## Equus caballus AHNAK – AHNAK nucleoprotein [A0A3Q2HJF2]

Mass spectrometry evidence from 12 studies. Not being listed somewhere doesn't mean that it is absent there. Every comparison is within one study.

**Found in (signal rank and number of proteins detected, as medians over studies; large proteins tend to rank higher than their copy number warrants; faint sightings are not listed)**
- myofibroblasts — rank 3 of 3200 (1 study)
- superficial digital flexor tendon — rank 24 of 4600 (1 study)
- dental pulp — rank 11 of 880 (1 study)
- deep digital flexor tendon — rank 26 of 3900 (1 study)
- common digital extensor tendon — rank 26 of 3800 (1 study)
- endometrium — rank 59 of 2000 (1 study)
- synovial fluid — rank 49 of 670 (1 study)
- left atrium — rank 120 of 3100 (3 studies, 58 to 1300)
- articular cartilage — rank 150 of 3000 (1 study)
- yolk sac fluid — rank 180 of 660 (1 study)
- left ventricle — rank 510 of 3600 (2 studies, 58 to 970)
- uterine fluid — rank 180 of 360 (1 study)
- right atrium — rank 680 of 3900 (2 studies, 55 to 1300)
- right ventricle — rank 1100 of 4600 (1 study)

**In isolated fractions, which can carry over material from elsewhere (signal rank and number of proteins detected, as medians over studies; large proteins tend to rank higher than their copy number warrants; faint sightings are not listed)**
- superficial digital flexor tendon, interfascicular matrix — rank 7 of 370 (1 study)
- superficial digital flexor tendon, fascicles — rank 31 of 230 (1 study)
- synovial fluid, depleted of abundant proteins — rank 68 of 280 (1 study)